Title: Efflux membrane fusion protein, RND family (PP_5174) in Pseudomonas putida [Q88CK6]

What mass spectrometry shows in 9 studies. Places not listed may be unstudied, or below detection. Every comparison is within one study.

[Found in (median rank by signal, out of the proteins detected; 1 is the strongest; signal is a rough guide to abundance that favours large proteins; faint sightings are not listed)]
- cultured cells — rank 1200 of 2000 (9 studies, middle half 1100 to 1200)

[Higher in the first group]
- Pseudomonas putida KT2440 wild-type strain cultures; acetate vs glucose as carbon source: 8.8-fold (n=3)
- Pseudomonas putida KT2440 engineered strain 2595; 24 h vs 8 h in deepwell plates: 1.7-fold (n=3)
- Pseudomonas putida KT2440 engineered strain 2595; 48 h vs 8 h in deepwell plates: 1.7-fold (n=3)

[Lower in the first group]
- engineered Pseudomonas putida KT2440 strain 2162 cells; gacA deletion vs parent strain: quantified only in parent 2162 (n=4)
- engineered Pseudomonas putida KT2440 strain grown in M9 minimal medium; L-malate added to D-alanine vs D-alanine alone: 3.3-fold (n=3)

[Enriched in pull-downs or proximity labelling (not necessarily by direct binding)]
- Pseudomonas putida KT2440 cells labeled in situ and enriched on streptavidin; PQQ2 probe vs native PQQ: 2.1-fold (n=4)